PLOD3 – Procollagen-lysine 5-dioxygenase in Canis lupus

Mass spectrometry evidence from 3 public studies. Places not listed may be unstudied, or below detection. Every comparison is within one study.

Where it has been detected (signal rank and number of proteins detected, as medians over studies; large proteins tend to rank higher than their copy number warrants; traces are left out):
* endothelial colony-forming cells	no. 500 of 7200 (1 study)
* cerebrospinal fluid	no. 490 of 1000 (1 study)
* mammary tumor	no. 1400 of 2000 (1 study)

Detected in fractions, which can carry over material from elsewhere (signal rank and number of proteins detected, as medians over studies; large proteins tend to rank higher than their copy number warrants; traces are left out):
* cerebrospinal fluid, SEC fraction 5	no. 260 of 1200 (1 study)

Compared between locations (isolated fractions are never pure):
* SEC fraction 3 vs SEC fraction 5 — pooled cerebrospinal fluid from dogs — 5.4-fold lower (n=3)